## Bos taurus FXR2, FMR1 autosomal homolog 2

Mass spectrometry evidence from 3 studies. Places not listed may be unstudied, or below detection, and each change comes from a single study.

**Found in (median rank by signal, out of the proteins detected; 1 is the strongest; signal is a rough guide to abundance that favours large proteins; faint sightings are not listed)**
4-6 cell embryo: rank 650 of 1600 (1 study)
anterior pituitary: rank 1900 of 3800 (1 study)
granulosa cells: rank 2600 of 4100 (1 study)